NT5C1A 5-nucleotidase, cytosolic IA, Equus caballus [ENSECAP00000017248]

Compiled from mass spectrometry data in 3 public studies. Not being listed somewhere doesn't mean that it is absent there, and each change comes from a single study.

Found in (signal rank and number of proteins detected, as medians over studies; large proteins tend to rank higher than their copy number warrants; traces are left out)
- right ventricle | rank 630 of 4600 (1 study)
- left ventricle | rank 590 of 3600 (2 studies, 480 to 710)
- left atrium | rank 680 of 3100 (3 studies, 600 to 1300)
- right atrium | rank 1000 of 3900 (2 studies, 860 to 1100)